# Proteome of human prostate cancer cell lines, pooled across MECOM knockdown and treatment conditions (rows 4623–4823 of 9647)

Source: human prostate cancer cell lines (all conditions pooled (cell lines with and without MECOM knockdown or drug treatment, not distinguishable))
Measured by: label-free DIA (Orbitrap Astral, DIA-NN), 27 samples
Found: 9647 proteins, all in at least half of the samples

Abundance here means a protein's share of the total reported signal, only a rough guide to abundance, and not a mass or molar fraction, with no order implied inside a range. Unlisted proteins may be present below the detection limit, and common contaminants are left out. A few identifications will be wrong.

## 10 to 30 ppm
AASS, Alpha-aminoadipic semialdehyde synthase, mitochondrial [Q9UDR5]
ABCC4, ATP-binding cassette sub-family C member 4 [O15439]
ACBD5, Acyl-CoA-binding domain-containing protein 5 [Q5T8D3]
ACBD6, Acyl-CoA-binding domain-containing protein 6 [Q9BR61]
ACTR5, Actin-related protein 5 [Q9H9F9]
AGRN, Agrin [O00468]
AHCYL2, Adenosylhomocysteinase 3 [Q96HN2]
AKAP13, A-kinase anchor protein 13 [Q12802]
APPL2, DCC-interacting protein 13-beta [Q8NEU8]
ARFGEF2, Brefeldin A-inhibited guanine nucleotide-exchange protein 2 [Q9Y6D5]
ARID1B, AT-rich interactive domain-containing protein 1B [Q8NFD5]
ASPM, Abnormal spindle-like microcephaly-associated protein [Q8IZT6]
B2M, Beta-2-microglobulin [P61769]
BAK1, Bcl-2 homologous antagonist/killer [Q16611]
BAX, Apoptosis regulator BAX [Q07812]
C1orf198, Uncharacterized protein C1orf198 [Q9H425]
CASZ1, Zinc finger protein castor homolog 1 [Q86V15]
CCDC85A, Coiled-coil domain-containing protein 85A [Q96PX6]
CCDC88C, Protein Daple [Q9P219]
CCNY, Cyclin-Y [Q8ND76]
CDC27, Cell division cycle protein 27 homolog [P30260]
CDC42BPB, Serine/threonine-protein kinase MRCK beta [Q9Y5S2]
CDK12, Cyclin-dependent kinase 12 [Q9NYV4]
CDKN2AIPNL, CDKN2AIP N-terminal-like protein [Q96HQ2]
CENPB, Major centromere autoantigen B [P07199]
CEP135, Centrosomal protein of 135 kDa [Q66GS9]
CFAP36, Cilia- and flagella-associated protein 36 [Q96G28]
CGNL1, Cingulin-like protein 1 [Q0VF96]
CHKA, Choline kinase alpha [P35790]
CHMP4A, Charged multivesicular body protein 4a [Q9BY43]
CHMP6, Charged multivesicular body protein 6 [Q96FZ7]
CLN5, Bis(monoacylglycero)phosphate synthase CLN5 [O75503]
CNNM4, Metal transporter CNNM4 [Q6P4Q7]
COMMD1, COMM domain-containing protein 1 [Q8N668]
CPE, Carboxypeptidase E [P16870]
CPNE2, Copine-2 [Q96FN4]
CPTP, Ceramide-1-phosphate transfer protein [Q5TA50]
CSRP2, Cysteine and glycine-rich protein 2 [Q16527]
CTCF, Transcriptional repressor CTCF [P49711]
CTDNEP1, CTD nuclear envelope phosphatase 1 [O95476]
CXADR, Coxsackievirus and adenovirus receptor [P78310]
CXorf49, Uncharacterized protein CXorf49 [A8MYA2]
DCAF11, DDB1- and CUL4-associated factor 11 [Q8TEB1]
DCTN6, Dynactin subunit 6 [O00399]
DESI1, Desumoylating isopeptidase 1 [Q6ICB0]
DFFB, DNA fragmentation factor subunit beta [O76075]
DNAJC16, DnaJ homolog subfamily C member 16 [Q9Y2G8]
DNAJC21, DnaJ homolog subfamily C member 21 [Q5F1R6]
DOCK9, Dedicator of cytokinesis protein 9 [Q9BZ29]
EDEM3, ER degradation-enhancing alpha-mannosidase-like protein 3 [Q9BZQ6]
EEF2K, Eukaryotic elongation factor 2 kinase [O00418]
ELAVL2, ELAV-like protein 2 [Q12926]
EMC4, ER membrane protein complex subunit 4 [Q5J8M3]
EPB41L5, Band 4.1-like protein 5 [Q9HCM4]
EPN2, Epsin-2 [O95208]
ERCC6L, DNA excision repair protein ERCC-6-like [Q2NKX8]
ERG28, Ergosterol biosynthetic protein 28 homolog [Q9UKR5]
ESS2, Splicing factor ESS-2 homolog [Q96DF8]
ETNK1, Ethanolamine kinase 1 [Q9HBU6]
EXOC6, Exocyst complex component 6 [Q8TAG9]
EXOC6B, Exocyst complex component 6B [Q9Y2D4]
FAM32A, Protein FAM32A [Q9Y421]
FLVCR1, Choline/ethanolamine transporter FLVCR1 [Q9Y5Y0]
FNDC3A, Fibronectin type-III domain-containing protein 3A [Q9Y2H6]
FRAT2, GSK-3-binding protein FRAT2 [O75474]
GALM, Galactose mutarotase [Q96C23]
GMEB2, Glucocorticoid modulatory element-binding protein 2 [Q9UKD1]
GOLGA1, Golgin subfamily A member 1 [Q92805]
GPATCH2, G patch domain-containing protein 2 [Q9NW75]
GPC6, Glypican-6 [Q9Y625]
GSE1, Genetic suppressor element 1 [Q14687]
GTPBP8, GTP-binding protein 8 [Q8N3Z3]
HDAC4, Histone deacetylase 4 [P56524]
HDAC6, Protein deacetylase HDAC6 [Q9UBN7]
HIRA, Protein HIRA [P54198]
HLCS, Biotin--protein ligase [P50747]
HMCES, Abasic site processing protein HMCES [Q96FZ2]
HMMR, Hyaluronan mediated motility receptor [O75330]
HPS6, BLOC-2 complex member HPS6 [Q86YV9]
INPPL1, Phosphatidylinositol 3,4,5-trisphosphate 5-phosphatase 2 [O15357]
INTS10, Integrator complex subunit 10 [Q9NVR2]
IQSEC1, IQ motif and SEC7 domain-containing protein 1 [Q6DN90]
ISCA1, Iron-sulfur cluster assembly 1 homolog, mitochondrial [Q9BUE6]
ITFG1, T-cell immunomodulatory protein [Q8TB96]
KHDRBS3, KH domain-containing, RNA-binding, signal transduction-associated protein 3 [O75525]
KIAA0319L, Dyslexia-associated protein KIAA0319-like protein [Q8IZA0]
KIAA1217, Sickle tail protein homolog [Q5T5P2]
KIF23, Kinesin-like protein KIF23 [Q02241]
LHPP, Phospholysine phosphohistidine inorganic pyrophosphate phosphatase [Q9H008]
LONP2, Lon protease homolog 2, peroxisomal [Q86WA8]
LUZP1, Leucine zipper protein 1 [Q86V48]
MACO1, Macoilin [Q8N5G2]
MAPK12, Mitogen-activated protein kinase 12 [P53778]
MCF2L, Guanine nucleotide exchange factor DBS [O15068]
MCL1, Induced myeloid leukemia cell differentiation protein Mcl-1 [Q07820]
METTL16, RNA N(6)-adenosine-methyltransferase METTL16 [Q86W50]
MICAL3, [F-actin]-monooxygenase MICAL3 [Q7RTP6]
MKLN1, Muskelin [Q9UL63]
MKRN2, E3 ubiquitin-protein ligase makorin-2 [Q9H000]
MPP2, MAGUK p55 subfamily member 2 [Q14168]
MPV17L2, Mpv17-like protein 2 [Q567V2]
MT-CYB, Cytochrome b [P00156]
MTA3, Metastasis-associated protein MTA3 [Q9BTC8]
MTERF3, Transcription termination factor 3, mitochondrial [Q96E29]
MYO5A, Unconventional myosin-Va [Q9Y4I1]
NAA20, N-alpha-acetyltransferase 20 [P61599]
NAAA, N-acylethanolamine-hydrolyzing acid amidase [Q02083]
NANP, N-acylneuraminate-9-phosphatase [Q8TBE9]
NAT14, Probable N-acetyltransferase 14 [Q8WUY8]
NEDD1, Protein NEDD1 [Q8NHV4]
NFYA, Nuclear transcription factor Y subunit alpha [P23511]
NSD2, Histone-lysine N-methyltransferase NSD2 [O96028]
NSUN6, tRNA (cytosine(72)-C(5))-methyltransferase NSUN6 [Q8TEA1]
NUDT2, Bis(5'-nucleosyl)-tetraphosphatase [asymmetrical] [P50583]
ODF2, Outer dense fiber protein 2 [Q5BJF6]
OMA1, Metalloendopeptidase OMA1, mitochondrial [Q96E52]
ORC4, Origin recognition complex subunit 4 [O43929]
P4HTM, Transmembrane prolyl 4-hydroxylase [Q9NXG6]
PAG1, Phosphoprotein associated with glycosphingolipid-enriched microdomains 1 [Q9NWQ8]
PALLD, Palladin [Q8WX93]
PCCA, Propionyl-CoA carboxylase alpha chain, mitochondrial [P05165]
PDCD2L, Programmed cell death protein 2-like [Q9BRP1]
PDP1, [Pyruvate dehydrogenase [acetyl-transferring]]-phosphatase 1, mitochondrial [Q9P0J1]
PHACTR4, Phosphatase and actin regulator 4 [Q8IZ21]
PHC3, Polyhomeotic-like protein 3 [Q8NDX5]
PIGU, GPI-anchor transamidase component PIGU [Q9H490]
PIK3C3, Phosphatidylinositol 3-kinase catalytic subunit type 3 [Q8NEB9]
PIP4K2B, Phosphatidylinositol 5-phosphate 4-kinase type-2 beta [P78356]
PLPP6, Polyisoprenoid diphosphate/phosphate phosphohydrolase PLPP6 [Q8IY26]
PPIL2, RING-type E3 ubiquitin-protein ligase PPIL2 [Q13356]
PPP2R1B, Serine/threonine-protein phosphatase 2A 65 kDa regulatory subunit A beta isoform [P30154]
PPP2R5A, Serine/threonine-protein phosphatase 2A 56 kDa regulatory subunit alpha isoform [Q15172]
PPP4R3B, Serine/threonine-protein phosphatase 4 regulatory subunit 3B [Q5MIZ7]
PREPL, Prolyl endopeptidase-like [Q4J6C6]
PSAP, Prosaposin [P07602]
RABEP2, Rab GTPase-binding effector protein 2 [Q9H5N1]
RABGAP1L, Rab GTPase-activating protein 1-like [Q5R372]
RAI14, Ankycorbin [Q9P0K7]
RALGAPA1, Ral GTPase-activating protein subunit alpha-1 [Q6GYQ0]
RAPH1, Ras-associated and pleckstrin homology domains-containing protein 1 [Q70E73]
RFK, Riboflavin kinase [Q969G6]
RIOK3, Serine/threonine-protein kinase RIO3 [O14730]
RIPK2, Receptor-interacting serine/threonine-protein kinase 2 [O43353]
RNF126, E3 ubiquitin-protein ligase RNF126 [Q9BV68]
RP9, Retinitis pigmentosa 9 protein [Q8TA86]
RPUSD2, Pseudouridylate synthase RPUSD2 [Q8IZ73]
RTF2, Replication termination factor 2 [Q9BY42]
SEC22A, Vesicle-trafficking protein SEC22a [Q96IW7]
SETX, Probable helicase senataxin [Q7Z333]
SGPP1, Sphingosine-1-phosphate phosphatase 1 [Q9BX95]
SLC25A32, Solute carrier family 25 member 32 [Q9H2D1]
SLC27A6, Long-chain fatty acid transport protein 6 [Q9Y2P4]
SLC39A6, Zinc transporter ZIP6 [Q13433]
SLC4A7, Sodium bicarbonate cotransporter 3 [Q9Y6M7]
SMG8, Nonsense-mediated mRNA decay factor SMG8 [Q8ND04]
SMIM12, Small integral membrane protein 12 [Q96EX1]
SPC24, Kinetochore protein Spc24 [Q8NBT2]
SPECC1L, Cytospin-A [Q69YQ0]
SRBD1, S1 RNA-binding domain-containing protein 1 [Q8N5C6]
SRGAP2, SLIT-ROBO Rho GTPase-activating protein 2 [O75044]
SS18, Protein SSXT [Q15532]
SSH3, Protein phosphatase Slingshot homolog 3 [Q8TE77]
SSNA1, Microtubule nucleation factor SSNA1 [O43805]
STAG3, Cohesin subunit SA-3 [Q9UJ98]
STAT5B, Signal transducer and activator of transcription 5B [P51692]
STBD1, Starch-binding domain-containing protein 1 [O95210]
STK35, Serine/threonine-protein kinase 35 [Q8TDR2]
STK38, Serine/threonine-protein kinase 38 [Q15208]
SWAP70, Switch-associated protein 70 [Q9UH65]
SYF2, Pre-mRNA-splicing factor SYF2 [O95926]
TACC1, Transforming acidic coiled-coil-containing protein 1 [O75410]
TAF6L, TAF6-like RNA polymerase II p300/CBP-associated factor-associated factor 65 kDa subunit 6L [Q9Y6J9]
TARBP1, tRNA (guanosine(18)-2'-O)-methyltransferase TARBP1 [Q13395]
TCEAL1, Transcription elongation factor A protein-like 1 [Q15170]
TDRKH, Tudor and KH domain-containing protein [Q9Y2W6]
TGOLN2, Trans-Golgi network integral membrane protein 2 [O43493]
TLE1, Transducin-like enhancer protein 1 [Q04724]
TMEM19, Transmembrane protein 19 [Q96HH6]
TOMM22, Mitochondrial import receptor subunit TOM22 homolog [Q9NS69]
TRANK1, TPR and ankyrin repeat-containing protein 1 [O15050]
TRAPPC12, Trafficking protein particle complex subunit 12 [Q8WVT3]
TRAPPC6B, Trafficking protein particle complex subunit 6B [Q86SZ2]
TRAPPC8, Trafficking protein particle complex subunit 8 [Q9Y2L5]
TRIM27, Zinc finger protein RFP [P14373]
TRMT11, tRNA (guanine(10)-N(2))-methyltransferase TRMT11 [Q7Z4G4]
TRMT61A, tRNA (adenine(58)-N(1))-methyltransferase catalytic subunit TRMT61A [Q96FX7]
TRMU, Mitochondrial tRNA-specific 2-thiouridylase 1 [O75648]
TSPAN8, Tetraspanin-8 [P19075]
TUSC3, Dolichyl-diphosphooligosaccharide--protein glycosyltransferase subunit TUSC3 [Q13454]
TWSG1, Twisted gastrulation protein homolog 1 [Q9GZX9]
TXNDC16, Thioredoxin domain-containing protein 16 [Q9P2K2]
URI1, Unconventional prefoldin RPB5 interactor 1 [O94763]
VMA21, Vacuolar ATPase assembly integral membrane protein VMA21 [Q3ZAQ7]
VPS37A, Vacuolar protein sorting-associated protein 37A [Q8NEZ2]
VPS37C, Vacuolar protein sorting-associated protein 37C [A5D8V6]
WDR44, WD repeat-containing protein 44 [Q5JSH3]
YIPF6, Protein YIPF6 [Q96EC8]
ZBTB8OS, Protein archease [Q8IWT0]
ZCCHC4, rRNA N(6)-adenosine-methyltransferase ZCCHC4 [Q9H5U6]
ZFX, Zinc finger X-chromosomal protein [P17010]
ZKSCAN1, Zinc finger protein with KRAB and SCAN domains 1 [P17029]